Cricetulus griseus I79_002719, Period circadian protein-like 1 [G3GY55]

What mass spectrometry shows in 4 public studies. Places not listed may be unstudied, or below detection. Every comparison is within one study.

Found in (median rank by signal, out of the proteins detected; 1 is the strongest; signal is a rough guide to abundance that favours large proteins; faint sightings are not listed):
- CHO-K1GS cells — no. 590 of 4700 (1 study)
- CHO-K1 cells — no. 790 of 5000 (2 studies, 760 to 820)
- V79 cells — no. 1200 of 2200 (1 study)

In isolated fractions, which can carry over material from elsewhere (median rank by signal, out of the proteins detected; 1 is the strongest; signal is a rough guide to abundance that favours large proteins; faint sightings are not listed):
- CHO cells, subcellular fractions pooled — no. 1000 of 4600 (1 study)